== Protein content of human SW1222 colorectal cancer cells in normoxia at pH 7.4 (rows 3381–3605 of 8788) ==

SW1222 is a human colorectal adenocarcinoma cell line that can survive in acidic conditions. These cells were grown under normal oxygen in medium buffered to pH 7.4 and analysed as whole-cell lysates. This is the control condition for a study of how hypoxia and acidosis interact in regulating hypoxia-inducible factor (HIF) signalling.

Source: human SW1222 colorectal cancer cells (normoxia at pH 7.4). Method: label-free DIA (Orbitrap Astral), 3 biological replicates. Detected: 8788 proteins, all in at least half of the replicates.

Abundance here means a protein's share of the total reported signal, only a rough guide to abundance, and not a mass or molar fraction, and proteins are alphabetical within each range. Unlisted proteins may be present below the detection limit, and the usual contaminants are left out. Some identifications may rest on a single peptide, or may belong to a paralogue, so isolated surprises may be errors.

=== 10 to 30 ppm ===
symbol,description
AAGAB,Alpha- and gamma-adaptin-binding protein p34
ABHD16A,Phosphatidylserine lipase ABHD16A
ABRACL,Costars family protein ABRACL
ACSS2,"Acetyl-coenzyme A synthetase, cytoplasmic"
AFTPH,Aftiphilin
AGO2,Protein argonaute-2
ALG2,"Alpha-1,3/1,6-mannosyltransferase ALG2"
ALKBH5,RNA demethylase ALKBH5
AP3M1,AP-3 complex subunit mu-1
APIP,Methylthioribulose-1-phosphate dehydratase
ARID1A,AT-rich interactive domain-containing protein 1A
ARL2,ADP-ribosylation factor-like protein 2
ARL6IP4,ADP-ribosylation factor-like protein 6-interacting protein 4
ASB9,Ankyrin repeat and SOCS box protein 9
ASL,Argininosuccinate lyase
ATG7,Ubiquitin-like modifier-activating enzyme ATG7
AURKB,Aurora kinase B
BCAR1,Breast cancer anti-estrogen resistance protein 1
BCKDHB,"2-oxoisovalerate dehydrogenase subunit beta, mitochondrial"
BID,BH3-interacting domain death agonist
BRCA1,Breast cancer type 1 susceptibility protein
C11orf54,Ester hydrolase C11orf54
C8orf33,UPF0488 protein C8orf33
CAB39,Calcium-binding protein 39
CAMSAP1,Calmodulin-regulated spectrin-associated protein 1
CCDC134,Coiled-coil domain-containing protein 134
CCDC174,Coiled-coil domain-containing protein 174
CCDC88C,Protein Daple
CCNA2,Cyclin-A2
CD81,CD81 antigen
CDC123,Translation initiation factor eIF2 assembly protein
CDC27,Cell division cycle protein 27 homolog
CDKAL1,Threonylcarbamoyladenosine tRNA methylthiotransferase
CELF1,CUGBP Elav-like family member 1
CEP55,Centrosomal protein of 55 kDa
CERT1,Ceramide transfer protein
CMBL,Carboxymethylenebutenolidase homolog
COG7,Conserved oligomeric Golgi complex subunit 7
COMTD1,Catechol O-methyltransferase domain-containing protein 1
COX16,"Cytochrome c oxidase assembly protein COX16 homolog, mitochondrial"
CRNKL1,Crooked neck-like protein 1
CRTC3,CREB-regulated transcription coactivator 3
CSNK1G3,Casein kinase I isoform gamma-3
CWF19L1,CWF19-like protein 1
CYB5B,Cytochrome b5 type B
DCAF7,DDB1- and CUL4-associated factor 7
DDA1,DET1- and DDB1-associated protein 1
DDX41,Probable ATP-dependent RNA helicase DDX41
DDX43,Probable ATP-dependent RNA helicase DDX43
DLGAP5,Disks large-associated protein 5
DNM3,Dynamin-3
DPH2,2-(3-amino-3-carboxypropyl)histidine synthase subunit 2
EIF4ENIF1,Eukaryotic translation initiation factor 4E transporter
EML2,Echinoderm microtubule-associated protein-like 2
ENDOG,"Endonuclease G, mitochondrial"
EPN3,Epsin-3
EPS15,Epidermal growth factor receptor substrate 15
ERC1,ELKS/Rab6-interacting/CAST family member 1
ERCC6,DNA excision repair protein ERCC-6
ESD,S-formylglutathione hydrolase
EXOC3,Exocyst complex component 3
EXOSC7,Exosome complex component RRP42
FADD,FAS-associated death domain protein
FAM114A2,Protein FAM114A2
FN3KRP,Ketosamine-3-kinase
FOXK2,Forkhead box protein K2
FUCA2,Plasma alpha-L-fucosidase
GAA,Lysosomal alpha-glucosidase
GADD45GIP1,Large ribosomal subunit protein mL64
GALE,UDP-glucose 4-epimerase
GAR1,H/ACA ribonucleoprotein complex subunit 1
GLG1,Golgi apparatus protein 1
GNAI3,Guanine nucleotide-binding protein G(i) subunit alpha-3
GNB2,Guanine nucleotide-binding protein G(I)/G(S)/G(T) subunit beta-2
GNL3L,Guanine nucleotide-binding protein-like 3-like protein
GOLPH3L,Golgi phosphoprotein 3-like
GPAA1,GPI-anchor transamidase component GPAA1
GPATCH11,G patch domain-containing protein 11
GRTP1,Growth hormone-regulated TBC protein 1
GSK3A,Glycogen synthase kinase-3 alpha
GTF2A2,Transcription initiation factor IIA subunit 2
GTF3C3,General transcription factor 3C polypeptide 3
GUF1,"Translation factor GUF1, mitochondrial"
GUSB,Beta-glucuronidase
HAGH,"Hydroxyacylglutathione hydrolase, mitochondrial"
HDHD3,Haloacid dehalogenase-like hydrolase domain-containing protein 3
HELLS,Lymphoid-specific helicase
HIRA,Protein HIRA
HMGN1,Non-histone chromosomal protein HMG-14
HSPA2,Heat shock-related 70 kDa protein 2
IMP4,U3 small nucleolar ribonucleoprotein protein IMP4
INCENP,Inner centromere protein
INTS7,Integrator complex subunit 7
IWS1,Protein IWS1 homolog
JMJD6,Bifunctional arginine demethylase and lysyl-hydroxylase JMJD6
KCTD5,BTB/POZ domain-containing protein KCTD5
KIF1B,Kinesin-like protein KIF1B
KIF21A,Kinesin-like protein KIF21A
KIF3B,Kinesin-like protein KIF3B
KLC4,Kinesin light chain 4
LACTB,"Serine beta-lactamase-like protein LACTB, mitochondrial"
LAMB1,Laminin subunit beta-1
LAMB3,Laminin subunit beta-3
LGALS8,Galectin-8
LNPEP,Leucyl-cystinyl aminopeptidase
MAOB,Amine oxidase [flavin-containing] B
MAP7D3,MAP7 domain-containing protein 3
MAPKAPK3,MAP kinase-activated protein kinase 3
METTL16,RNA N(6)-adenosine-methyltransferase METTL16
MFN2,Mitofusin-2
MIA2,Melanoma inhibitory activity protein 2
MLLT1,Protein ENL
MRM1,"rRNA methyltransferase 1, mitochondrial"
MRPL20,Large ribosomal subunit protein bL20m
MTOR,Serine/threonine-protein kinase mTOR
NADSYN1,Glutamine-dependent NAD(+) synthetase
NARS2,Asparaginyl-tRNA synthetase
NCAPH2,Condensin-2 complex subunit H2
NDOR1,NADPH-dependent diflavin oxidoreductase 1
NEDD4,E3 ubiquitin-protein ligase NEDD4
NF1,Neurofibromin
NFKB2,Nuclear factor NF-kappa-B p100 subunit
NHERF2,Na(+)/H(+) exchange regulatory cofactor NHE-RF2
NIPSNAP3A,Protein NipSnap homolog 3A
NOL11,Nucleolar protein 11
NRAS,GTPase NRas
NUB1,NEDD8 ultimate buster 1
NUDCD3,NudC domain-containing protein 3
NUP42,Nucleoporin NUP42
NUP85,Nuclear pore complex protein Nup85
NVL,Nuclear valosin-containing protein-like
OPLAH,5-oxoprolinase
ORC2,Origin recognition complex subunit 2
PCF11,Pre-mRNA cleavage complex 2 protein Pcf11
PCM1,Pericentriolar material 1 protein
PCYOX1L,Prenylcysteine oxidase 1-like
PDK3,"[Pyruvate dehydrogenase (acetyl-transferring)] kinase isozyme 3, mitochondrial"
PDS5A,Sister chromatid cohesion protein PDS5 homolog A
PDS5B,Sister chromatid cohesion protein PDS5 homolog B
PHF23,PHD finger protein 23
PITX2,Pituitary homeobox 2
POGK,Pogo transposable element with KRAB domain
POLK,DNA polymerase kappa
PPFIBP2,Liprin-beta-2
PPIG,Peptidyl-prolyl cis-trans isomerase G
PRIM1,DNA primase small subunit
PRIM2,DNA primase large subunit
PRMT3,Protein arginine N-methyltransferase 3
PRPF39,Pre-mRNA-processing factor 39
PTPN12,Tyrosine-protein phosphatase non-receptor type 12
PTPN13,Tyrosine-protein phosphatase non-receptor type 13
PTPN9,Tyrosine-protein phosphatase non-receptor type 9
QNG1,Queuosine 5'-phosphate N-glycosylase/hydrolase
RAB23,Ras-related protein Rab-23
RAB9A,Ras-related protein Rab-9A
RABEPK,Rab9 effector protein with kelch motifs
RBBP6,E3 ubiquitin-protein ligase RBBP6
RBBP8NL,RBBP8 N-terminal-like protein
RBFOX2,RNA binding protein fox-1 homolog 2
RBIS,Ribosomal biogenesis factor
RBM7,RNA-binding protein 7
RCOR1,REST corepressor 1
RGS3,Regulator of G-protein signaling 3
RIPK2,Receptor-interacting serine/threonine-protein kinase 2
RMDN3,Regulator of microtubule dynamics protein 3
RNF126,E3 ubiquitin-protein ligase RNF126
RNF214,RING finger protein 214
RPE,Ribulose-phosphate 3-epimerase
RPF1,Ribosome production factor 1
RPUSD2,Pseudouridylate synthase RPUSD2
RRAGA,Ras-related GTP-binding protein A
RRP8,Ribosomal RNA-processing protein 8
RSBN1,Lysine-specific demethylase 9
RUFY1,RUN and FYVE domain-containing protein 1
SCAF4,SR-related and CTD-associated factor 4
SCPEP1,Retinoid-inducible serine carboxypeptidase
SEC11A,Signal peptidase complex catalytic subunit SEC11A
SEC24D,Protein transport protein Sec24D
SENP3,Sentrin-specific protease 3
SH2D4A,SH2 domain-containing protein 4A
SH3PXD2B,SH3 and PX domain-containing protein 2B
SHCBP1,SHC SH2 domain-binding protein 1
SHPK,Sedoheptulokinase
SIGMAR1,Sigma non-opioid intracellular receptor 1
SLC4A2,Anion exchange protein 2
SMARCD2,SWI/SNF-related matrix-associated actin-dependent regulator of chromatin subfamily D member 2
SMG9,Nonsense-mediated mRNA decay factor SMG9
SMTN,Smoothelin
SNTB1,Beta-1-syntrophin
SNX12,Sorting nexin-12
SNX25,Sorting nexin-25
SNX4,Sorting nexin-4
SUGP1,SURP and G-patch domain-containing protein 1
SUN2,SUN domain-containing protein 2
SUZ12,Polycomb protein SUZ12
SYMPK,Symplekin
TAX1BP1,Tax1-binding protein 1
TCEAL1,Transcription elongation factor A protein-like 1
TEX10,Testis-expressed protein 10
TMED3,Transmembrane emp24 domain-containing protein 3
TRAPPC3,Trafficking protein particle complex subunit 3
TRIM24,Transcription intermediary factor 1-alpha
TRIM56,E3 ubiquitin-protein ligase TRIM56
TTC27,Tetratricopeptide repeat protein 27
TXNRD2,"Thioredoxin reductase 2, mitochondrial"
UNC119B,Protein unc-119 homolog B
UPF2,Regulator of nonsense transcripts 2
USP1,Ubiquitin carboxyl-terminal hydrolase 1
UVRAG,UV radiation resistance-associated gene protein
VCPIP1,Deubiquitinating protein VCPIP1
VIRMA,Protein virilizer homolog
VPS33B,Vacuolar protein sorting-associated protein 33B
VPS51,Vacuolar protein sorting-associated protein 51 homolog
WARS2,"Tryptophan--tRNA ligase, mitochondrial"
WDR74,WD repeat-containing protein 74
WDR75,WD repeat-containing protein 75
WDR82,WD repeat-containing protein 82
WFS1,Wolframin
YES1,Tyrosine-protein kinase Yes
ZBTB7A,Zinc finger and BTB domain-containing protein 7A
ZC3H6,Zinc finger CCCH domain-containing protein 6
ZDHHC23,Palmitoyltransferase ZDHHC23
ZDHHC3,Palmitoyltransferase ZDHHC3
ZMYM2,Zinc finger MYM-type protein 2
ZNF598,E3 ubiquitin-protein ligase ZNF598